== Fem1c – Protein fem-1 homolog C in Mus musculus [Q8CEF1] ==

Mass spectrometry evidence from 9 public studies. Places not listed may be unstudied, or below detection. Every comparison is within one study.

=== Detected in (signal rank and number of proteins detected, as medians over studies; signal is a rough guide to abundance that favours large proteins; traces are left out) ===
IMG microglial cells | #3500 of 8300 (1 study)
embryonic stem cells | #4000 of 5700 (1 study)
retina | #4700 of 7300 (1 study)
spinal cord macrophages | #5100 of 8400 (1 study)

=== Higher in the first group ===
CD8+ T cells from wild-type mice | CD3/CD28 stimulation for 48 h vs not stimulated, Foxk1 knockout | quantified only in KO 48 h (n=4)
MutuDC dendritic cell line from mouse | CpG vs mock | 2.3x (n=3)
sorted male germ cells from mouse testis | early pachytene vs zygotene spermatocytes | quantified only in Early pachytene (n=3)

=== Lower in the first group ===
mouse Hepa1-6 hepatoma cells | 6-AN/Cys@ZIF-8 (24 h) vs untreated | 1.6x (n=4)
allograft tumors of mouse melanoma cells grown in C57BL/6 mice | Ndufs4 knockout vs non-targeting control | 1.7x (n=4)
sorted male germ cells from mouse testis | early diplotene vs late pachytene spermatocytes | quantified only in Late pachytene (n=3)